**Chromatin-bound proteome of serum-grown mouse embryonic stem cells carrying a conditional Setdb1 allele, before knockout induction (1 to 565 of 7921)**

Mouse embryonic stem cells grown in serum and LIF, with a conditional Setdb1 allele that is deleted when 4-hydroxytamoxifen is added, were sampled before any knockout was induced. SetDB1 is a histone methyltransferase that places the repressive H3K9me3 mark, mainly at retrotransposons, together with partners such as TRIM28 (KAP1) and ATF7IP. Chromatin was isolated by formaldehyde crosslinking followed by stringent detergent and urea washes (chromatin enrichment for proteomics), then analysed by label-free mass spectrometry.

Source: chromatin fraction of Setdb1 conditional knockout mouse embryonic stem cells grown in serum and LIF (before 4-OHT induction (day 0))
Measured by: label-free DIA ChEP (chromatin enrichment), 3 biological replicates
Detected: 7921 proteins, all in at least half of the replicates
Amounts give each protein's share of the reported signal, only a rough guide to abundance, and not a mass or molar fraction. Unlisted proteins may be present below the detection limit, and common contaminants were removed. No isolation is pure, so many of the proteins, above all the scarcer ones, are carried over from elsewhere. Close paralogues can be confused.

| gene name | protein id | abundance (%) |
| --- | --- | --- |
| H2bc1 | P70696 | 7.6 |
| H4c1 | P62806 | 7.2 |
| Hist1h2bp | Q8CGP2 | 3.7 |
| H1-1 | P43275 | 3.3 |
| H3c1/H3c2 | P68433 | 2.5 |
| H1-2 | P15864 | 2.5 |
| H1-3 | P43277 | 2.4 |
| H2ac1 | Q8CGP4 | 2.4 |
| Ncl | P09405 | 2.1 |
| Npm1 | Q61937 | 1.7 |
| H1-4 | P43274 | 1.5 |
| H1-5 | P43276 | 1.4 |
| H2az1/H2az2 | P0C0S6 | 1.2 |
| H3f4 | A0A8I4SYN6 | 1 |
| Hnrnpu | Q8VEK3 | 1 |
| Sumo2 | P61957 | 0.67 |
| Hnrnpa3 | Q8BG05 | 0.64 |
| Sfpq | A0A991ENV6 | 0.63 |
| Trim28 | Q62318 | 0.59 |
| Ddx5 | Q61656 | 0.51 |
| Srsf2 | Q62093 | 0.51 |
| Hnrnpm | Q9D0E1 | 0.47 |
| Hnrnpa1 | P49312 | 0.46 |
| Lmnb1 | P14733 | 0.45 |
| Hnrnpk | P61979 | 0.45 |
| Hnrnpa2b1 | O88569 | 0.42 |
| Srsf3 | P84104 | 0.41 |
| Cse1l | Q9ERK4 | 0.4 |
| Gapdh | S4R257 | 0.39 |
| Hnrnpc | Q9Z204 | 0.38 |
| Hnrnpd | G3X9W0 | 0.34 |
| Hnrnpab | Q99020 | 0.34 |
| Ddx21 | Q9JIK5 | 0.34 |
| Hmgb2 | P30681 | 0.32 |
| Rcc2 | Q8BK67 | 0.31 |
| H2ax | P27661 | 0.3 |
| Hnrnpl | G5E924 | 0.27 |
| Hnrnpf | Q9Z2X1 | 0.27 |
| Rbmx | Q9WV02 | 0.26 |
| Lbr | Q3U9G9 | 0.24 |
| Fus | P56959 | 0.24 |
| Top2a | Q01320 | 0.24 |
| Nono | Q99K48 | 0.23 |
| Set | Q9EQU5 | 0.23 |
| Macroh2a1 | Q9QZQ8 | 0.23 |
| H2ac20/Hist2h2aa1 | Q64523 | 0.22 |
| Hspa8 | P63017 | 0.22 |
| Srsf6 | Q3TWW8 | 0.22 |
| Tra2b | P62996 | 0.2 |
| Nolc1 | A0A286YDA2 | 0.19 |
| Tardbp | Q921F2 | 0.19 |
| Snrnp70 | Q62376 | 0.19 |
| Mybbp1a | Q7TPV4 | 0.19 |
| Srsf7 | Q8BL97 | 0.19 |
| Matr3 | Q8K310 | 0.18 |
| Psip1 | Q99JF8 | 0.18 |
| Fbl | P35550 | 0.18 |
| Parp1 | Q921K2 | 0.18 |
| Hmga1 | P17095 | 0.18 |
| Eef1a1 | P10126 | 0.18 |
| Rbm25 | B2RY56 | 0.17 |
| H1-0 | P10922 | 0.17 |
| Ppia | P17742 | 0.17 |
| Eno1 | P17182 | 0.17 |
| Hsp90aa1 | P07901 | 0.17 |
| Luc7l | Q9CYI4 | 0.16 |
| Hmgb1 | P63158 | 0.16 |
| Nop56 | Q9D6Z1 | 0.16 |
| Ddx18 | Q8K363 | 0.16 |
| Tmpo | Q61033 | 0.16 |
| Erh | P84089 | 0.16 |
| Bclaf1 | Q8K019 | 0.16 |
| Srsf1 | Q6PDM2 | 0.16 |
| Srrm2 | Q8BTI8 | 0.16 |
| Max | P28574 | 0.15 |
| Ptbp1 | P17225 | 0.15 |
| Arglu1 | Q3UL36 | 0.15 |
| Rnps1 | Q99M28 | 0.15 |
| Tcof1 | H3BL37 | 0.15 |
| Hdgf | A0AA74KSY4 | 0.14 |
| Actbl2 | Q8BFZ3 | 0.14 |
| Dhx9 | E9QNN1 | 0.14 |
| Rsl1d1 | Q8BVY0 | 0.14 |
| Hmgb3 | O54879 | 0.13 |
| Rbm39 | Q8VH51 | 0.13 |
| Thrap3 | Q569Z6 | 0.13 |
| Fubp1 | Q91WJ8 | 0.13 |
| Rpl13 | P47963 | 0.13 |
| Tkt | P40142 | 0.13 |
| Nop2 | E9QN31 | 0.13 |
| Tpr | Q7M739 | 0.12 |
| Rpl18 | P35980 | 0.12 |
| Ddx39a | Q8VDW0 | 0.12 |
| Sub1 | P11031 | 0.12 |
| Khsrp | Q3U0V1 | 0.12 |
| Ran | P62827 | 0.12 |
| Pkm | P52480 | 0.12 |
| Dek | Q7TNV0 | 0.12 |
| Supt16 | G3X956 | 0.12 |
| U2af2 | P26369 | 0.12 |
| Acin1 | Q9JIX8 | 0.11 |
| Rpl27 | P61358 | 0.11 |
| Eif5a | P63242 | 0.11 |
| U2af1 | Q9D883 | 0.11 |
| Mcm3 | P25206 | 0.11 |
| Msh6 | P54276 | 0.11 |
| Apex1 | P28352 | 0.11 |
| H2bc21 | Q64524 | 0.11 |
| Sarnp | Q9D1J3 | 0.11 |
| Top1 | Q04750 | 0.11 |
| Mcm5 | P49718 | 0.11 |
| Smarca5 | Q91ZW3 | 0.11 |
| Srsf5 | O35326 | 0.11 |
| Ddx17 | Q501J6 | 0.11 |
| Luc7l3 | Q5SUF2 | 0.11 |
| Ywhae | P62259 | 0.11 |
| Rcc1 | Q8VE37 | 0.11 |
| Pcbp1 | P60335 | 0.1 |
| Srrm1 | Q52KI8 | 0.1 |
| Ssb | P32067 | 0.1 |
| Raly | Q64012 | 0.1 |
| Ice1 | E9Q286 | 0.1 |
| Elavl1 | P70372 | 0.1 |
| Anp32a | O35381 | 0.098 |
| Pdcd11 | Q6NS46 | 0.097 |
| Dnajc8 | Q6NZB0 | 0.097 |
| Rrs1 | Q9CYH6 | 0.096 |
| Ddx1 | Q91VR5 | 0.096 |
| Alyref | O08583 | 0.095 |
| Hsp90ab1 | P11499 | 0.095 |
| Ssrp1 | Q08943 | 0.094 |
| Dnmt1 | P13864 | 0.094 |
| Hnrnph1 | O35737 | 0.092 |
| Ftsj3 | Q9DBE9 | 0.091 |
| Ubtf | A2AWT7 | 0.09 |
| Sumo1 | P63166 | 0.089 |
| Sf3b1 | G5E866 | 0.089 |
| Nifk | Q91VE6 | 0.089 |
| Rbm14 | Q8C2Q3 | 0.088 |
| Actb | E9Q5F4 | 0.088 |
| Taf15 | Q8BQ46 | 0.087 |
| Nop58 | Q6DFW4 | 0.086 |
| Ctbp2 | P56546 | 0.085 |
| Mcm4 | P49717 | 0.085 |
| Bop1 | P97452 | 0.085 |
| Hmgn2 | P09602 | 0.085 |
| Mcm2 | P97310 | 0.085 |
| Ilf3 | Q9Z1X4 | 0.084 |
| Hnrnph3 | D3YWT1 | 0.083 |
| Snrpd2 | P62317 | 0.083 |
| Cbx1 | P83917 | 0.083 |
| Mcm6 | P97311 | 0.082 |
| Ywhah | P68510 | 0.08 |
| Rps6 | P62754 | 0.079 |
| Pspc1 | Q8R326 | 0.078 |
| Anp32b | Q9EST5 | 0.078 |
| Sap18b | E9Q317 | 0.078 |
| Prdx1 | P35700 | 0.078 |
| Myef2 | Q8C854 | 0.077 |
| Pes1 | Q9EQ61 | 0.077 |
| Cbx3 | P23198 | 0.076 |
| Racgap1 | Q9WVM1 | 0.076 |
| Smc4 | Q8CG47 | 0.076 |
| Prpf40a | Q9R1C7 | 0.076 |
| Snrnp200 | Q6P4T2 | 0.074 |
| Ebna1bp2 | Q9D903 | 0.074 |
| Setd1b | Q8CFT2 | 0.073 |
| Rpl10a | A0A3B2WBL1 | 0.073 |
| Sf3b2 | Q3UJB0 | 0.073 |
| Msh2 | P43247 | 0.072 |
| Rps4x | P62702 | 0.072 |
| Lmna | P48678 | 0.071 |
| Noc2l | J3QK52 | 0.071 |
| Gtpbp4 | Q99ME9 | 0.071 |
| Dhx15 | O35286 | 0.07 |
| Ppan | Q91YU8 | 0.07 |
| Ddx46 | Q569Z5 | 0.07 |
| Khdrbs1 | Q60749 | 0.07 |
| Prpf8 | Q99PV0 | 0.069 |
| Mcm7 | Q61881 | 0.069 |
| Numa1 | E9Q7G0 | 0.069 |
| Api5 | O35841 | 0.069 |
| Gtf2i | Q3UHU8 | 0.068 |
| Kif4 | P33174 | 0.068 |
| Polr2a | P08775 | 0.068 |
| Pnn | Q3TUQ5 | 0.068 |
| Prpf19 | Q99KP6 | 0.067 |
| Gnl3 | Q8CI11 | 0.066 |
| U2surp | Q6NV83 | 0.066 |
| Srrt | Q99MR6 | 0.066 |
| Rpl4 | Q9D8E6 | 0.066 |
| Rrp12 | Q6P5B0 | 0.066 |
| Hspa5 | P20029 | 0.066 |
| Wdr43 | Q6ZQL4 | 0.065 |
| Cpsf6 | H3BJW3 | 0.065 |
| Tuba3a | P05214 | 0.064 |
| Eif4a3 | Q91VC3 | 0.064 |
| Rpl7a | P12970 | 0.064 |
| Nat10 | Q8K224 | 0.063 |
| Cwf19l2 | Q8BG79 | 0.063 |
| Polr1a | O35134 | 0.063 |
| Snrpb | P27048 | 0.061 |
| Hells | Q60848 | 0.061 |
| Trip12 | G5E870 | 0.06 |
| Chd4 | E9QAS4 | 0.06 |
| Rpl3 | P27659 | 0.06 |
| Rif1 | Q6PR54 | 0.06 |
| Atrx | Q61687 | 0.06 |
| Eftud2 | O08810 | 0.06 |
| Nucks1 | Q80XU3 | 0.06 |
| Rpl6 | P47911 | 0.06 |
| Pml | Q60953 | 0.059 |
| Hnrnpul2 | Q00PI9 | 0.059 |
| Cdc5l | Q6A068 | 0.058 |
| Snu13 | Q9D0T1 | 0.058 |
| Safb | D3YXK2 | 0.057 |
| Sf3b3 | Q921M3 | 0.057 |
| Fubp3 | Q3TIX6 | 0.057 |
| Eef2 | P58252 | 0.057 |
| Eif4a1 | P60843 | 0.057 |
| Rps3a | P97351 | 0.056 |
| Cbx5 | Q61686 | 0.056 |
| Cenpu | Q8C4M7 | 0.055 |
| Snw1 | A0A0B4J1E2 | 0.055 |
| Srsf9 | Q9D0B0 | 0.055 |
| Rps8 | P62242 | 0.055 |
| Rbmxl1 | Q91VM5 | 0.055 |
| Fam169a | Q5XG69 | 0.055 |
| Sf1 | D3YZC9 | 0.054 |
| Ahcy | P50247 | 0.054 |
| Ruvbl1 | P60122 | 0.053 |
| Nasp | B1AU75 | 0.053 |
| Rbbp7 | Q60973 | 0.052 |
| Trrap | E9QLK7 | 0.052 |
| Tcea1 | P10711 | 0.052 |
| Tbcb | Q9D1E6 | 0.052 |
| Rps11 | P62281 | 0.052 |
| Tubb5 | P99024 | 0.051 |
| Rrp1b | Q91YK2 | 0.051 |
| Nup153 | E9Q3G8 | 0.051 |
| Rbm17 | Q8JZX4 | 0.051 |
| Rbm28 | Q8CGC6 | 0.051 |
| Krr1 | Q8BGA5 | 0.051 |
| Rbbp4 | Q60972 | 0.051 |
| Nsun2 | Q1HFZ0 | 0.05 |
| Ddx27 | Q921N6 | 0.05 |
| Brix1 | Q9DCA5 | 0.05 |
| Cherp | G5E8I8 | 0.049 |
| Srsf10 | Q9R0U0 | 0.049 |
| Hnrnpr | Q8VHM5 | 0.049 |
| Cfl1 | P18760 | 0.049 |
| Rpl23a | P62751 | 0.049 |
| Hnrnpa0 | Q9CX86 | 0.049 |
| Prpf3 | Q922U1 | 0.049 |
| Mki67 | E9PVX6 | 0.049 |
| Sall4 | Q8BX22 | 0.049 |
| Ahctf1 | Q8CJF7 | 0.049 |
| Nol10 | Q5RJG1 | 0.049 |
| Rpl19 | P84099 | 0.049 |
| Son | H9KV00 | 0.048 |
| Snrpd3 | P62320 | 0.048 |
| Dnttip2 | Q8R2M2 | 0.048 |
| Bms1 | Q6PGF5 | 0.048 |
| Sall1 | Q9ER74 | 0.048 |
| Hmces | Q8R1M0 | 0.048 |
| Lmnb2 | P21619 | 0.047 |
| Safb2 | Q80YR5 | 0.047 |
| Pcna | P17918 | 0.047 |
| Ppig | A2AR02 | 0.046 |
| Sf3a1 | Q8K4Z5 | 0.046 |
| Nop14 | Q8R3N1 | 0.046 |
| Sart1 | Q9Z315 | 0.046 |
| Smarcc1 | P97496 | 0.046 |
| Pgk1 | P09411 | 0.046 |
| Ino80c | Q8BHA0 | 0.046 |
| H1f10 | A0A991ENW0 | 0.046 |
| Surf6 | P70279 | 0.045 |
| Prmt1 | Q9JIF0 | 0.045 |
| Smc3 | Q9CW03 | 0.045 |
| Srsf11 | E9Q6E5 | 0.045 |
| Hnrnpdl | D3YTQ3 | 0.045 |
| Ptma | P26350 | 0.044 |
| Luc7l2 | Q7TNC4 | 0.044 |
| Pfn1 | P62962 | 0.044 |
| Ppp1ca | P62137 | 0.043 |
| Utp20 | E9QK83 | 0.043 |
| Dazap1 | Q9JII5 | 0.043 |
| Dis3 | Q9CSH3 | 0.043 |
| Cfdp1 | O88271 | 0.043 |
| Ik | Q9Z1M8 | 0.043 |
| Zfr | O88532 | 0.043 |
| Eif2s2 | Q99L45 | 0.042 |
| Zfp971 | A2BFG8 | 0.042 |
| Cul5 | G3X914 | 0.042 |
| Fen1 | Q91Z50 | 0.042 |
| Rrp15 | Q9CYX7 | 0.042 |
| Brd4 | Q9ESU6 | 0.042 |
| Pcbp2 | Q61990 | 0.042 |
| Lyar | Q08288 | 0.042 |
| Heatr1 | G3X9B1 | 0.042 |
| Pum3 | Q8BKS9 | 0.041 |
| Smc1a | Q9CU62 | 0.041 |
| Papola | Q61183 | 0.041 |
| Tcerg1 | Q8CGF7 | 0.041 |
| Ilf2 | Q9CXY6 | 0.041 |
| Cwc15 | Q9JHS9 | 0.041 |
| Pask | Q8CEE6 | 0.04 |
| Mfap1a/Mfap1b | C0HKD8 | 0.04 |
| Nol6 | Q8R5K4 | 0.04 |
| Ruvbl2 | Q9WTM5 | 0.039 |
| Pds5a | Q6A026 | 0.039 |
| Tfip11 | Q9ERA6 | 0.039 |
| Rpl7 | P14148 | 0.039 |
| Rps9 | Q6ZWN5 | 0.039 |
| Cdca8 | Q8BHX3 | 0.039 |
| Nsun5 | Q8K4F6 | 0.039 |
| Rrp9 | Q91WM3 | 0.039 |
| Dkc1 | Q9ESX5 | 0.038 |
| Rpl5 | P47962 | 0.038 |
| Rbm26 | E9PYZ7 | 0.038 |
| Nvl | Q9DBY8 | 0.038 |
| Utp18 | Q5SSI6 | 0.038 |
| Baz1b | Q9Z277 | 0.038 |
| Sap30 | O88574 | 0.038 |
| Utp14a | Q640M1 | 0.038 |
| Ddx23 | D3Z0M9 | 0.038 |
| Wdhd1 | A0A0R4J1F8 | 0.038 |
| Wdr46 | Q9Z0H1 | 0.038 |
| Mphosph10 | Q810V0 | 0.038 |
| Smarcb1 | Q9Z0H3 | 0.037 |
| Rpf2 | Q9JJ80 | 0.037 |
| Baz2a | A0A1W2P6X9 | 0.037 |
| Nop16 | Q9CPT5 | 0.037 |
| Nxf1 | Q99JX7 | 0.037 |
| Akap8 | Q9DBR0 | 0.037 |
| Zc3h18 | Q0P678 | 0.037 |
| Utp3 | Q9JI13 | 0.037 |
| Rbm10 | Q99KG3 | 0.036 |
| Hdgfl2 | Q3UMU9 | 0.036 |
| Puf60 | Q3UEB3 | 0.036 |
| Rps14 | P62264 | 0.035 |
| Ddx54 | Q8K4L0 | 0.035 |
| Srsf4 | Q542V3 | 0.035 |
| Sin3a | Q60520 | 0.035 |
| Rrp8 | Q9DB85 | 0.035 |
| Smarca4 | Q3TKT4 | 0.035 |
| Rps13 | P62301 | 0.035 |
| Utp25 | Q8BTT6 | 0.035 |
| Uhrf1 | Q8VDF2 | 0.035 |
| Pak1ip1 | Q9DCE5 | 0.034 |
| Prpf31 | Q8CCF0 | 0.034 |
| Pqbp1 | Q91VJ5 | 0.034 |
| Pabpn1 | G3UWS5 | 0.034 |
| Ddx10 | Q80Y44 | 0.033 |
| Chtop | Q9CY57 | 0.033 |
| Vim | P20152 | 0.033 |
| Bysl | O54825 | 0.033 |
| Sde2 | Q8K1J5 | 0.033 |
| Kifc5b | E9PUA5 | 0.033 |
| Dpf2 | Q61103 | 0.033 |
| Rpl35 | Q6ZWV7 | 0.033 |
| Urb1 | E9PU96 | 0.033 |
| Mad1l1 | Q9WTX8 | 0.033 |
| Znf518a | B2RRF6 | 0.033 |
| Noc3l | Q8VI84 | 0.033 |
| Rpl23 | P62830 | 0.032 |
| Rcor2 | Q8C796 | 0.032 |
| Hdac1 | O09106 | 0.032 |
| Acat2 | Q8CAY6 | 0.032 |
| Vrk1 | Q80X41 | 0.032 |
| Rnf213 | E9Q555 | 0.032 |
| Cebpz | P53569 | 0.032 |
| Ddx56 | Q9D0R4 | 0.032 |
| Ngdn | Q9DB96 | 0.031 |
| Utp15 | Q8C7V3 | 0.031 |
| Cdk11b | P24788 | 0.031 |
| Dffa | O54786 | 0.031 |
| Prpf6 | Q91YR7 | 0.031 |
| Btaf1 | E9QAE3 | 0.031 |
| Zc3hc1 | Q80YV2 | 0.031 |
| Ncbp1 | Q3UYV9 | 0.031 |
| Mnt | O08789 | 0.031 |
| Ddb1 | Q3U1J4 | 0.03 |
| Wdr36 | Q3TAQ9 | 0.03 |
| Eif2s3x | Q9Z0N1 | 0.03 |
| Rpl31 | P62900 | 0.03 |
| Ddx39b | Q9Z1N5 | 0.03 |
| Ywhaq | P68254 | 0.03 |
| Imp4 | Q8VHZ7 | 0.03 |
| Mak16 | Q8BGS0 | 0.03 |
| Gatad2a | Q8CHY6 | 0.03 |
| Nup50 | Q9JIH2 | 0.029 |
| Rbm15 | Q0VBL3 | 0.029 |
| Macroh2a2 | Q8CCK0 | 0.029 |
| Smu1 | Q3UKJ7 | 0.029 |
| Raver1 | Q9CW46 | 0.029 |
| Prpf38a | Q4FK66 | 0.029 |
| Tuba4a | P68368 | 0.029 |
| Supt5h | O55201 | 0.029 |
| Hat1 | Q8BY71 | 0.029 |
| Ing5 | Q9D8Y8 | 0.029 |
| Top2b | Q64511 | 0.029 |
| Nol7 | Q9D7Z3 | 0.029 |
| Polr2b | Q8CFI7 | 0.029 |
| Xpo1 | Q6P5F9 | 0.028 |
| Clk3 | O35492 | 0.028 |
| Anp32e | P97822 | 0.028 |
| Wdr5 | P61965 | 0.028 |
| Incenp | Q9WU62 | 0.028 |
| Plekhf2 | Q91WB4 | 0.028 |
| Dcaf13 | Q6PAC3 | 0.028 |
| Rpl8 | P62918 | 0.028 |
| Rrp1 | P56183 | 0.028 |
| Cenpv | Q9CXS4 | 0.028 |
| Plrg1 | Q922V4 | 0.028 |
| Aatf | Q9JKX4 | 0.028 |
| Rpl34 | Q9D1R9 | 0.028 |
| Fancm | Q8BGE5 | 0.028 |
| Cwc22 | Q8C5N3 | 0.028 |
| Ctcf | Q61164 | 0.028 |
| H2bc26 | Q8CGP0 | 0.028 |
| Zmym1 | Q3TJB1 | 0.028 |
| Prpf38b | Q80SY5 | 0.028 |
| Smarcd1 | Q61466 | 0.028 |
| Ctnnbl1 | Q9CWL8 | 0.027 |
| Tcf20 | Q9EPQ8 | 0.027 |
| Poldip3 | Q8BG81 | 0.027 |
| Brd2 | Q7JJ13 | 0.027 |
| Rbpj | P31266 | 0.027 |
| Ddx6 | P54823 | 0.027 |
| Txn | P10639 | 0.027 |
| Usp7 | F8VPX1 | 0.027 |
| Nup93 | Q8BJ71 | 0.027 |
| Fsaf1 | Q8CIL4 | 0.027 |
| Tubb6 | Q922F4 | 0.027 |
| Nelfcd | Q922L6 | 0.027 |
| Eed | A0A5F8MPX8 | 0.027 |
| Pou5f1 | P20263 | 0.027 |
| Ywhaz | P63101 | 0.027 |
| Usp5 | P56399 | 0.027 |
| Adnp | Q9Z103 | 0.026 |
| Slu7 | Q8BHJ9 | 0.026 |
| Mtrex | Q9CZU3 | 0.026 |
| Ylpm1 | D3YWX2 | 0.026 |
| Snrpd1 | P62315 | 0.026 |
| Nsa2 | Q9CR47 | 0.026 |
| Thoc5 | A0A0R4J0J6 | 0.026 |
| Rps25 | P62852 | 0.026 |
| Arid1a | E9QAQ7 | 0.026 |
| Glyr1 | D3YYT1 | 0.026 |
| Ppm1g | Q61074 | 0.026 |
| Rpl27a | P14115 | 0.025 |
| Hnrnpul1 | Q8VDM6 | 0.025 |
| Wapl | Q65Z40 | 0.025 |
| Prp4k | Q61136 | 0.025 |
| Krt8 | P11679 | 0.025 |
| Fkbp4 | P30416 | 0.025 |
| Myh9 | Q8VDD5 | 0.025 |
| Celf1 | P28659 | 0.025 |
| Sugt1 | Q9CX34 | 0.025 |
| Wbp11 | Q923D5 | 0.025 |
| Dhx8 | A2A4P0 | 0.025 |
| Kat7 | A0AA74KSS6 | 0.025 |
| Rbm34 | Q8C5L7 | 0.025 |
| Nckap1 | P28660 | 0.025 |
| Ddx42 | Q810A7 | 0.025 |
| Ewsr1 | Q61545 | 0.025 |
| Esf1 | Q3V1V3 | 0.025 |
| Lig1 | Q8R055 | 0.025 |
| Cpsf2 | O35218 | 0.025 |
| Mga | E9QLG3 | 0.024 |
| Tma16 | Q9CR02 | 0.024 |
| Smndc1 | Q8BGT7 | 0.024 |
| Jade1 | Q6ZPI0 | 0.024 |
| Hint1 | P70349 | 0.024 |
| Brd1 | G5E8P1 | 0.024 |
| Dynll1 | P63168 | 0.024 |
| Eif2s1 | Q6ZWX6 | 0.024 |
| Upp1 | P52624 | 0.024 |
| Rbm8a | Q9CWZ3 | 0.024 |
| Cdc73 | Q8JZM7 | 0.024 |
| Q9D937 | Q9D937 | 0.024 |
| Tex30 | Q3TUU5 | 0.024 |
| Tpx2 | A2APB8 | 0.024 |
| Dnmt3a | O88508 | 0.024 |
| Pgam1 | Q9DBJ1 | 0.024 |
| Wdr82 | Q8BFQ4 | 0.024 |
| Mybl2 | P48972 | 0.023 |
| Rbpms | Q9WVB0 | 0.023 |
| Pds5b | Q4VA53 | 0.023 |
| Rps16 | P14131 | 0.023 |
| Sltm | Q8CH25 | 0.023 |
| Ddx52 | Q8K301 | 0.023 |
| Uba2 | Q9Z1F9 | 0.023 |
| Rpl22 | P67984 | 0.023 |
| Gcna | A0A1D9BZF0 | 0.023 |
| Rpa1 | Q8VEE4 | 0.023 |
| Hspa4 | Q3U2G2 | 0.023 |
| Krt18 | P05784 | 0.023 |
| Tra2a | A0A0N4SVC2 | 0.022 |
| Rrp7a | Q9D1C9 | 0.022 |
| Hck | P08103 | 0.022 |
| Ascc1 | Q9D8Z1 | 0.022 |
| Bub3 | Q9WVA3 | 0.022 |
| Wdr70 | G3X934 | 0.022 |
| Rnpep | Q8VCT3 | 0.022 |
| Mta1 | F8WHY8 | 0.022 |
| Snrpa | Q62189 | 0.022 |
| Kri1 | F6WIU1 | 0.022 |
| Znf507 | Q6ZPY5 | 0.022 |
| Cul4b | A2A432 | 0.022 |
| Rexo4 | Q6PAQ4 | 0.022 |
| Wdr3 | Q8BHB4 | 0.022 |
| Rps18 | P62270 | 0.022 |
| Ccdc6 | D3YZP9 | 0.022 |
| Sdad1 | Q80UZ2 | 0.021 |
| Suz12 | Q80U70 | 0.021 |
| Nip7 | Q9CXK8 | 0.021 |
| Rpl26 | P61255 | 0.021 |
| Rpl13a | P19253 | 0.021 |
| Rpl11 | Q9CXW4 | 0.021 |
| Gnl2 | Q99LH1 | 0.021 |
| Ing3 | Q8VEK6 | 0.021 |
| Sox2 | Q60I23 | 0.021 |
| Rad21 | Q61550 | 0.021 |
| Nup107 | Q8BH74 | 0.021 |
| Nup98 | A0A1B0GSX7 | 0.021 |
| Rpl36 | P47964 | 0.021 |
| Srcap | A0A087WNL7 | 0.021 |
| Mta2 | Q9R190 | 0.021 |
| Rbm22 | Q8BHS3 | 0.021 |
| Ezh2 | Q61188 | 0.021 |
| Fkbp1a | P26883 | 0.021 |
| Tnpo1 | Q8BFY9 | 0.021 |
| Eny2 | Q9JIX0 | 0.021 |
| Rpl7l1 | Q9D8M4 | 0.021 |
| Ythdc1 | E9Q5K9 | 0.021 |
| Sap30l | Q5SQF8 | 0.021 |
| LRWD1 | Q8BUI3 | 0.021 |
| Rps23 | P62267 | 0.021 |
| Rcl1 | Q9JJT0 | 0.021 |
| Akr1b1 | P45376 | 0.021 |
| Cpt1c | Q8BGD5 | 0.021 |
| Tial1 | P70318 | 0.021 |
| Dnaja1 | P63037 | 0.021 |
| Mms19 | Q9D071 | 0.02 |
| Ddx50 | Q99MJ9 | 0.02 |
| Cd2bp2 | Q9CWK3 | 0.02 |
| Sf3a2 | G3UVU2 | 0.02 |
| Ccar1 | Q8CH18 | 0.02 |
| Nup155 | Q99P88 | 0.02 |
| Gmps | Q3THK7 | 0.02 |
| Ppid | Q9CR16 | 0.02 |
| Hmg20a | Q9DC33 | 0.02 |
| Ptges3 | Q9R0Q7 | 0.02 |
| Emg1 | O35130 | 0.02 |
| Ddx24 | Q9ESV0 | 0.02 |
| Rtcb | Q99LF4 | 0.02 |
| Senp3 | Q9EP97 | 0.02 |
| Esrrb | Q61539 | 0.02 |
| Actl6a | Q9Z2N8 | 0.02 |
| Hcfc1 | Q61191 | 0.02 |
| Smchd1 | Q6P5D8 | 0.02 |
| 4933427D14Rik | A0A0N4SUT6 | 0.02 |
| Ercc2 | O08811 | 0.02 |

Core and linker histones lead the list, followed by nucleolin, nucleophosmin and many hnRNP and SR splicing proteins, which crosslinking retains on chromatin through nascent RNA. The nuclear lamina is represented by lamin B1 and the lamin B receptor, and the SetDB1 co-repressor TRIM28 ranks among the most abundant non-histone proteins. Some cytoplasmic proteins such as GAPDH and HSC70 remain, as expected for an enriched rather than pure fraction.